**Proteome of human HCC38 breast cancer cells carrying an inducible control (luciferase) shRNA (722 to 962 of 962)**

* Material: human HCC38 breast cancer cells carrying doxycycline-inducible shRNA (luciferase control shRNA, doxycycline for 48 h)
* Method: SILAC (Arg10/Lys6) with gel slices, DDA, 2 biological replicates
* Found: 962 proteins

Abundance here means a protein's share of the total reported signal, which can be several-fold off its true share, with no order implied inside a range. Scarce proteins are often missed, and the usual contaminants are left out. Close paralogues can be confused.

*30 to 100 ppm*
* AFG3L2
* AHSA1
* AIP
* ARHGAP1
* ATXN2
* BZW1
* COTL1
* CRTAP
* CTSC
* DDRGK1
* DDX18
* DDX46
* DDX47
* DEK
* DENR
* DNAJC8
* DNPEP
* DPYSL2
* DTD1
* EIF2B1
* EIF3G
* EIF5A/EIF5A2/EIF5AL1
* FAH
* FDFT1
* FERMT2
* FN1
* GLS
* GNAI2
* IGF2BP3/IGF2BP1
* IMPDH1
* IVD
* KPNA4
* KRAS/NRAS/HRAS
* LRRC47
* LTA4H
* MCM7
* MRI1
* MYO1C
* NSF
* NUDT21
* PGM2
* PLOD1
* PPM1G
* PRDX3
* PSMB3
* RAB14
* RDH11
* RPL30
* RPL31
* RRAS
* RTCB
* SF3A3
* SLC25A24
* SNX2
* SNX6
* SRSF5
* STMN1
* STT3A
* TARDBP
* TECR
* TRMT1
* TRMT112
* TXNL1
* UMPS
* USP10
* ZMPSTE24

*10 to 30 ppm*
* ACTR1A
* ADH5
* ADK
* ALDH1B1
* ALDH9A1
* ANXA4
* AP2A2/AP2A1
* API5
* ARHGEF1
* ARPC1B
* ARPC5L
* ASNS
* ATL3
* ATXN2L
* BAG6
* BCLAF1
* CAPG
* CAPN2
* CDC37
* CNN2
* CNP
* COL12A1
* COL1A1
* COLGALT1
* CYRIB
* DCTN1
* DDX1
* DIAPH1
* DKC1
* DNAJA1
* DNM1L
* DNM2/DNM1
* DYNC1I2
* EHD1/EHD3
* EIF1AX/EIF1AY
* EIF2B4
* EIF3D
* EIF3L
* EIF3M
* EIF5
* EIF5B
* EWSR1
* FEN1
* FKBP10
* FTH1
* G3BP2
* GET3
* GFM1
* GPS1
* GTF2I
* HAT1
* HM13
* HMGCS1
* HNRNPDL
* HNRNPUL1
* IDH2
* IDH3A
* IDH3B
* IDI1
* ILKAP
* KIF23
* LRRFIP1
* MAP2K1
* MCAM
* MCM2
* MCM4
* ME1
* MKI67
* MLEC
* MRTO4
* MYG1
* NDUFS3
* NLN
* NPLOC4
* P4HA1
* PCYT1A/PCYT1B
* PDLIM5
* PLPBP
* POR
* PPP5C
* PRPF19
* PRPF6
* PRPSAP1
* PSMB2
* PSMB5
* PSMB6
* PSMD13
* PSMD8
* PSMD9
* PSMG1
* PUF60
* PYCR1
* RAB1A
* RAB3GAP1
* RAB5C
* RBM39
* RBM8A
* RNPEP
* RPL35A
* RPS24
* SARNP
* SEC24C
* SEC61B
* SEPTIN11
* SF3B1
* SGTA
* SNRPA1
* SNRPD2
* SPAG9
* SRP68
* SRP72
* SRRT
* SUB1
* SUCLG2
* TAPBP
* TSPYL5
* TTN
* UGDH
* UGGT1
* USP5
* ZC3HAV1
* ZPR1

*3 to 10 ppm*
* ACIN1
* ADAR
* ARHGAP29
* BLVRB
* BRIX1
* BZW2
* CAMK2A/CAMK2D/CAMK2G/…
* CHD4
* CLPTM1
* CNDP2
* CSNK2A2
* DECR1
* DUT
* DYNC1LI2
* FAF2
* FAM120A
* GOT1
* HLTF
* IFI16/PYHIN1
* IL18
* KPNA3
* LUC7L2
* MACF1
* MCM6
* MYBBP1A
* NSDHL
* NUMA1
* NUP210
* NUP93
* OPA1
* PDHA1
* PDHB
* PITPNB
* PSAT1
* PSME3
* PSPC1
* RBM4
* SAE1
* SSRP1
* SURF4
* TBCD
* TSN
* TSNAX
* UBE2L3
* UCHL5
* ZYX

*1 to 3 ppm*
* AGPS
* DDX6
* HSPA4L
* OGFR
* PRPF31
* ZC3H15

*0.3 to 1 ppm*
* PTRH2